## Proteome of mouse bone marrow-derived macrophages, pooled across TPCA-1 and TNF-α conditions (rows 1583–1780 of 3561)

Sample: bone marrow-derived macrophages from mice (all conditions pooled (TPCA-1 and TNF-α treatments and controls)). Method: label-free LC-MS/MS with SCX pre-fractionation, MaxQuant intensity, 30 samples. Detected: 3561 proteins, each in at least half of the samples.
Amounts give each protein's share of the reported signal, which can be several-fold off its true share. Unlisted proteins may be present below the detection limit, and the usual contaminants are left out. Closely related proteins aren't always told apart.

- Ube2i (SUMO-conjugating enzyme UBC9) [31 ppm, seen in 27 of 30]
- Acbd5 (Acyl-CoA-binding domain-containing protein 5) [31 ppm]
- Tars2 (Threonine--tRNA ligase, mitochondrial) [31 ppm]
- Csnk2a1 (Casein kinase II subunit alpha) [31 ppm]
- Ckap5 (Cytoskeleton-associated protein 5) [31 ppm]
- Ptpn23 (Tyrosine-protein phosphatase non-receptor type 23) [31 ppm]
- Mocos (Molybdenum cofactor sulfurase) [31 ppm, seen in 29 of 30]
- Ppa2 (Inorganic pyrophosphatase 2, mitochondrial) [31 ppm]
- Pon2 (Serum paraoxonase/arylesterase 2) [31 ppm]
- Rnasel (2-5A-dependent ribonuclease) [31 ppm, seen in 29 of 30]
- Glo1 (Lactoylglutathione lyase) [31 ppm]
- Flot2 (Flotillin-2) [31 ppm]
- Stub1 (E3 ubiquitin-protein ligase CHIP) [31 ppm]
- Stx3 (Syntaxin-3) [30 ppm, seen in 29 of 30]
- Nek2 (Serine/threonine-protein kinase Nek2) [30 ppm]
- Itgb5 (Integrin beta-5) [30 ppm]
- Ilf2 (Interleukin enhancer-binding factor 2) [30 ppm, seen in 24 of 30]
- Pstpip1 (Proline-serine-threonine phosphatase-interacting protein 1) [30 ppm]
- Sec22b (Vesicle-trafficking protein SEC22b) [30 ppm]
- Gmps (GMP synthase [glutamine-hydrolyzing]) [30 ppm]
- Psmb9 (Proteasome subunit beta type-9) [30 ppm, seen in 27 of 30]
- Plxna1 (Plexin-A1) [30 ppm]
- Ogt (UDP-N-acetylglucosamine--peptide N-acetylglucosaminyltransferase 110 kDa subunit) [30 ppm]
- Plod1 (Procollagen-lysine,2-oxoglutarate 5-dioxygenase 1) [30 ppm]
- Cpt2 (Carnitine O-palmitoyltransferase 2, mitochondrial) [30 ppm]
- Uchl3/Uchl4 (Ubiquitin carboxyl-terminal hydrolase isozyme L3) [30 ppm, seen in 29 of 30]
- Asap1 (Arf-GAP with SH3 domain, ANK repeat and PH domain-containing protein 1) [30 ppm]
- Thrap3 (Thyroid hormone receptor-associated protein 3) [30 ppm, seen in 29 of 30]
- Gtpbp4 (GTP-binding protein 4) [30 ppm, seen in 29 of 30]
- Mrps22 (Small ribosomal subunit protein mS22) [30 ppm, seen in 29 of 30]
- Gcn1 (Stalled ribosome sensor GCN1) [30 ppm, seen in 29 of 30]
- Rock1 (Rho-associated protein kinase 1) [30 ppm]
- Gyg1 (Glycogenin-1) [30 ppm, seen in 26 of 30]
- Ankfy1 (Rabankyrin-5) [30 ppm, seen in 28 of 30]
- Pxn (Paxillin) [30 ppm, seen in 29 of 30]
- Smarce1 (SWI/SNF-related matrix-associated actin-dependent regulator of chromatin subfamily E member 1) [30 ppm, seen in 28 of 30]
- Prpf4 (U4/U6 small nuclear ribonucleoprotein Prp4) [30 ppm, seen in 29 of 30]
- Tollip (Toll-interacting protein) [30 ppm]
- Pum3 (Pumilio homolog 3) [30 ppm]
- Farsa (Phenylalanine--tRNA ligase alpha subunit) [30 ppm]
- Ppp1r12a (Protein phosphatase 1 regulatory subunit 12A) [29 ppm]
- Cenpe (Centromere-associated protein E) [29 ppm, seen in 27 of 30]
- Eps15l1 (Epidermal growth factor receptor substrate 15-like 1) [29 ppm]
- Cers2 (Ceramide synthase 2) [29 ppm, seen in 25 of 30]
- Idua (Alpha-L-iduronidase) [29 ppm, seen in 26 of 30]
- Slc25a13 (Electrogenic aspartate/glutamate antiporter SLC25A13, mitochondrial) [29 ppm]
- Cyp20a1 (Cytochrome P450 20A1) [29 ppm, seen in 29 of 30]
- Rpl36a (Large ribosomal subunit protein eL42) [29 ppm, seen in 26 of 30]
- Cc2d1b (Coiled-coil and C2 domain-containing protein 1B) [29 ppm, seen in 29 of 30]
- Ubtf (Nucleolar transcription factor 1) [29 ppm, seen in 28 of 30]
- Atp5mk (ATP synthase F(0) complex subunit k, mitochondrial) [29 ppm, seen in 24 of 30]
- Mars1 (Methionine--tRNA ligase, cytoplasmic) [29 ppm]
- Pdcd10 (Programmed cell death protein 10) [29 ppm, seen in 27 of 30]
- Stk24 (Serine/threonine-protein kinase 24) [29 ppm]
- Snrpe (Small nuclear ribonucleoprotein E) [29 ppm, seen in 23 of 30]
- Ufsp2 (Ufm1-specific protease 2) [29 ppm, seen in 26 of 30]
- Agfg1 (Arf-GAP domain and FG repeat-containing protein 1) [29 ppm, seen in 29 of 30]
- Epdr1 (Mammalian ependymin-related protein 1) [29 ppm, seen in 27 of 30]
- Ddx18 (ATP-dependent RNA helicase DDX18) [29 ppm]
- Ddx39a (ATP-dependent RNA helicase DDX39A) [29 ppm, seen in 23 of 30]
- Clybl (Citramalyl-CoA lyase, mitochondrial) [28 ppm]
- Srrm1 (Serine/arginine repetitive matrix protein 1) [28 ppm]
- Bud31 (Protein BUD31 homolog) [28 ppm, seen in 26 of 30]
- Cope (Coatomer subunit epsilon) [28 ppm, seen in 20 of 30]
- Smarcd2 (SWI/SNF-related matrix-associated actin-dependent regulator of chromatin subfamily D member 2) [28 ppm, seen in 28 of 30]
- Bicd2 (Protein bicaudal D homolog 2) [28 ppm, seen in 29 of 30]
- Mtch2 (Mitochondrial carrier homolog 2) [28 ppm, seen in 26 of 30]
- Exoc3 (Exocyst complex component 3) [28 ppm]
- Ndufs4 (NADH dehydrogenase [ubiquinone] iron-sulfur protein 4, mitochondrial) [28 ppm, seen in 29 of 30]
- Idh3g (Isocitrate dehydrogenase [NAD] subunit gamma 1, mitochondrial) [28 ppm, seen in 24 of 30]
- Ddx46 (Probable ATP-dependent RNA helicase DDX46) [28 ppm, seen in 29 of 30]
- Cul1 (Cullin-1) [28 ppm]
- Tom1 (Target of Myb1 membrane trafficking protein) [28 ppm]
- Clptm1 (Putative lipid scramblase CLPTM1) [28 ppm, seen in 28 of 30]
- Ide (Insulin-degrading enzyme) [28 ppm]
- Preb (Guanine nucleotide-exchange factor SEC12) [28 ppm, seen in 28 of 30]
- Galk1 (Galactokinase) [28 ppm]
- Ctsl (Procathepsin L) [28 ppm, seen in 24 of 30]
- Bloc1s1 (Biogenesis of lysosome-related organelles complex 1 subunit 1) [28 ppm]
- Ampd3 (AMP deaminase 3) [28 ppm]
- Rab5a (Ras-related protein Rab-5A) [28 ppm]
- Psmd5 (26S proteasome non-ATPase regulatory subunit 5) [28 ppm]
- Pdcd5 (Programmed cell death protein 5) [28 ppm, seen in 27 of 30]
- Pfdn1 (Prefoldin subunit 1) [28 ppm, seen in 27 of 30]
- Prps2 (Ribose-phosphate pyrophosphokinase 2) [28 ppm, seen in 29 of 30]
- Rbms1 (RNA-binding motif, single-stranded-interacting protein 1) [27 ppm]
- Adpgk (ADP-dependent glucokinase) [27 ppm, seen in 28 of 30]
- Prkcb (Protein kinase C beta type) [27 ppm]
- Ddx6 (Probable ATP-dependent RNA helicase DDX6) [27 ppm, seen in 27 of 30]
- Fam177a1 (Protein FAM177A1) [27 ppm, seen in 28 of 30]
- Zc3hav1 (Zinc finger CCCH-type antiviral protein 1) [27 ppm]
- Wdr26 (WD repeat-containing protein 26) [27 ppm]
- Atp7a (Copper-transporting ATPase 1) [27 ppm]
- Dnajc7 (DnaJ homolog subfamily C member 7) [27 ppm, seen in 29 of 30]
- Sumf1 (Formylglycine-generating enzyme) [27 ppm]
- Pip4p1 (Type 1 phosphatidylinositol 4,5-bisphosphate 4-phosphatase) [27 ppm, seen in 28 of 30]
- Mrps9 (Small ribosomal subunit protein uS9m) [27 ppm]
- Slc9a9 (Sodium/hydrogen exchanger 9) [27 ppm, seen in 27 of 30]
- Fhl3 (Four and a half LIM domains protein 3) [27 ppm]
- Cryzl1 (Quinone oxidoreductase-like protein 1) [27 ppm]
- Mapre2 (Microtubule-associated protein RP/EB family member 2) [27 ppm, seen in 29 of 30]
- Cpsf2 (Cleavage and polyadenylation specificity factor subunit 2) [27 ppm]
- Fndc3a (Fibronectin type-III domain-containing protein 3A) [27 ppm]
- Gmppb (Mannose-1-phosphate guanylyltransferase catalytic subunit beta) [27 ppm]
- Creg1 (Cellular repressor of E1A-stimulated genes 1) [27 ppm, seen in 24 of 30]
- Pml (Protein PML) [27 ppm, seen in 29 of 30]
- Mmut (Methylmalonyl-CoA mutase, mitochondrial) [27 ppm, seen in 29 of 30]
- Hmgn2 (Non-histone chromosomal protein HMG-17) [27 ppm, seen in 26 of 30]
- Synj1 (Synaptojanin-1) [27 ppm, seen in 28 of 30]
- Snrpf (Small nuclear ribonucleoprotein F) [27 ppm, seen in 21 of 30]
- Stim1 (Stromal interaction molecule 1) [26 ppm]
- Nup98 (Nuclear pore complex protein Nup98-Nup96) [26 ppm]
- Bola2 (BolA-like protein 2) [26 ppm, seen in 25 of 30]
- Tuba4a (Tubulin alpha-4A chain) [26 ppm, seen in 28 of 30]
- Vps45 (Vacuolar protein sorting-associated protein 45) [26 ppm, seen in 28 of 30]
- Mccc1 (Methylcrotonoyl-CoA carboxylase subunit alpha, mitochondrial) [26 ppm]
- Scamp1 (Secretory carrier-associated membrane protein 1) [26 ppm, seen in 27 of 30]
- Syap1 (Synapse-associated protein 1) [26 ppm, seen in 28 of 30]
- Nme4 (Nucleoside diphosphate kinase, mitochondrial) [26 ppm]
- Bin2 (Bridging integrator 2) [26 ppm]
- G3bp1 (Ras GTPase-activating protein-binding protein 1) [26 ppm, seen in 27 of 30]
- Adk (Adenosine kinase) [26 ppm, seen in 27 of 30]
- Uba2 (SUMO-activating enzyme subunit 2) [26 ppm, seen in 29 of 30]
- Ndufs7 (NADH dehydrogenase [ubiquinone] iron-sulfur protein 7, mitochondrial) [26 ppm]
- Yes1/Fyn (Tyrosine-protein kinase Yes) [26 ppm, seen in 28 of 30]
- Bag1 (BAG family molecular chaperone regulator 1) [26 ppm]
- Asns (Asparagine synthetase [glutamine-hydrolyzing]) [26 ppm]
- Mtarc2 (Mitochondrial amidoxime reducing component 2) [26 ppm, seen in 28 of 30]
- Txnrd2 (Thioredoxin reductase 2, mitochondrial) [26 ppm]
- Tubb6 (Tubulin beta-6 chain) [26 ppm, seen in 28 of 30]
- Pabpc4 (Polyadenylate-binding protein) [26 ppm]
- Ugdh (UDP-glucose 6-dehydrogenase) [26 ppm]
- Snx8 (Sorting nexin-8) [26 ppm, seen in 27 of 30]
- Glyr1 (Cytokine-like nuclear factor N-PAC) [26 ppm]
- Cd72 (B-cell differentiation antigen CD72) [26 ppm, seen in 29 of 30]
- Atad1 (Outer mitochondrial transmembrane helix translocase) [26 ppm]
- Ubl5 (Ubiquitin-like protein 5) [26 ppm, seen in 29 of 30]
- Gga1 (ADP-ribosylation factor-binding protein GGA1) [26 ppm]
- Dnajc5 (DnaJ homolog subfamily C member 5) [26 ppm, seen in 26 of 30]
- Dock11 (Dedicator of cytokinesis protein 11) [26 ppm]
- Snx27 (Sorting nexin-27) [26 ppm, seen in 29 of 30]
- Osbpl9 (Oxysterol-binding protein-related protein 9) [26 ppm]
- Sltm (SAFB-like transcription modulator) [26 ppm, seen in 29 of 30]
- Stx5 (Syntaxin-5) [26 ppm]
- Mcur1 (Mitochondrial calcium uniporter regulator 1) [25 ppm, seen in 28 of 30]
- Sec24c (SEC24 homolog C, COPII coat complex component) [25 ppm]
- Rps13 (Small ribosomal subunit protein uS15) [25 ppm, seen in 29 of 30]
- Srm (Spermidine synthase) [25 ppm, seen in 29 of 30]
- Ilvbl (2-hydroxyacyl-CoA lyase 2) [25 ppm, seen in 29 of 30]
- Renbp (N-acylglucosamine 2-epimerase) [25 ppm, seen in 28 of 30]
- Ndufv2 (NADH dehydrogenase [ubiquinone] flavoprotein 2, mitochondrial) [25 ppm, seen in 28 of 30]
- Vps18 (Vacuolar protein sorting-associated protein 18 homolog) [25 ppm, seen in 29 of 30]
- Commd2 (COMM domain-containing protein 2) [25 ppm, seen in 29 of 30]
- Polr2c (DNA-directed RNA polymerase II subunit RPB3) [25 ppm]
- Acsf2 (Medium-chain acyl-CoA ligase ACSF2, mitochondrial) [25 ppm]
- S100a11 (Protein S100-A11) [25 ppm, seen in 29 of 30]
- Cttnbp2nl (CTTNBP2 N-terminal-like protein) [25 ppm, seen in 28 of 30]
- Naxd (ATP-dependent (S)-NAD(P)H-hydrate dehydratase) [25 ppm, seen in 29 of 30]
- Fech (Ferrochelatase, mitochondrial) [25 ppm, seen in 29 of 30]
- Kctd12b (Potassium channel tetramerisation domain containing 12b) [25 ppm, seen in 29 of 30]
- Trappc11 (Trafficking protein particle complex subunit 11) [25 ppm]
- Exoc2 (Exocyst complex component 2) [25 ppm]
- Rcc1 (Regulator of chromosome condensation) [25 ppm, seen in 27 of 30]
- Cyth4 (Cytohesin-4) [25 ppm, seen in 29 of 30]
- Inppl1 (Phosphatidylinositol 3,4,5-trisphosphate 5-phosphatase 2) [24 ppm, seen in 29 of 30]
- Slc25a10 (Mitochondrial dicarboxylate carrier) [24 ppm, seen in 29 of 30]
- Acss1 (Acetyl-coenzyme A synthetase 2-like, mitochondrial) [24 ppm]
- Ddx19a (ATP-dependent RNA helicase DDX19A) [24 ppm]
- Lrch4 (Leucine-rich repeat and calponin homology domain-containing protein 4) [24 ppm, seen in 29 of 30]
- Mrpl43 (Large ribosomal subunit protein mL43) [24 ppm, seen in 29 of 30]
- Dock7 (Dedicator of cytokinesis protein 7) [24 ppm]
- Irf5 (Interferon regulatory factor 5) [24 ppm, seen in 27 of 30]
- Gmip (GEM-interacting protein) [24 ppm]
- Brk1 (Protein BRICK1) [24 ppm, seen in 29 of 30]
- Rftn1 (Raftlin) [24 ppm]
- Steap3 (Metalloreductase STEAP3) [24 ppm, seen in 28 of 30]
- Far1 (Fatty acyl-CoA reductase 1) [24 ppm, seen in 29 of 30]
- Trem2 (Triggering receptor expressed on myeloid cells 2) [24 ppm, seen in 29 of 30]
- Ubxn1 (UBX domain-containing protein 1) [24 ppm, seen in 29 of 30]
- Nub1 (NEDD8 ultimate buster 1) [24 ppm]
- Nrbp1 (Nuclear receptor-binding protein) [24 ppm, seen in 29 of 30]
- Igtp (Immunity-related GTPase family M protein 3) [24 ppm, seen in 25 of 30]
- Gorasp2 (Golgi reassembly-stacking protein 2) [24 ppm, seen in 27 of 30]
- Epb41 (Protein 4.1) [24 ppm]
- Snw1 (SNW domain-containing protein 1) [24 ppm]
- Rabep1 (Rab GTPase-binding effector protein 1) [24 ppm, seen in 29 of 30]
- Cmas (N-acylneuraminate cytidylyltransferase) [24 ppm]
- Gdi1 (Rab GDP dissociation inhibitor alpha) [24 ppm, seen in 28 of 30]
- Galnt7 (N-acetylgalactosaminyltransferase 7) [24 ppm, seen in 29 of 30]
- Wdfy4 (WD repeat- and FYVE domain-containing protein 4) [24 ppm, seen in 29 of 30]
- Cisd2 (CDGSH iron-sulfur domain-containing protein 2) [23 ppm, seen in 26 of 30]
- Gripap1 (GRIP1-associated protein 1) [23 ppm]
- Gda (Guanine deaminase) [23 ppm, seen in 23 of 30]
- Poglut1 (Protein O-glucosyltransferase 1) [23 ppm]
- Exoc4 (Exocyst complex component 4) [23 ppm]
- Fubp3 (Far upstream element (FUSE) binding protein 3) [23 ppm, seen in 28 of 30]
- Rnf114 (E3 ubiquitin-protein ligase RNF114) [23 ppm]
- Htra2 (Serine protease HTRA2, mitochondrial) [23 ppm, seen in 29 of 30]